# AT12CYS-1 (CHCH domain protein), Arabidopsis thaliana

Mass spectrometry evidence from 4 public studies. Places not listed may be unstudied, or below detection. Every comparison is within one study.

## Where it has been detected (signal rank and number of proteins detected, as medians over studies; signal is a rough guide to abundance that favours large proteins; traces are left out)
• mature pollen  no. 2500 of 3700 (1 study)
• seed  no. 3700 of 7800 (1 study)

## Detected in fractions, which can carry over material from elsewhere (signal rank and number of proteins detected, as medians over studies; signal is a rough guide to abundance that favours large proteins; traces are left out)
• cell suspension culture, soluble fraction  no. 1100 of 6000 (1 study)

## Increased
• var1-1 mutant vs wild type, under cold stress at 12 °C, in whole Arabidopsis thaliana plants: 3-fold (n=3)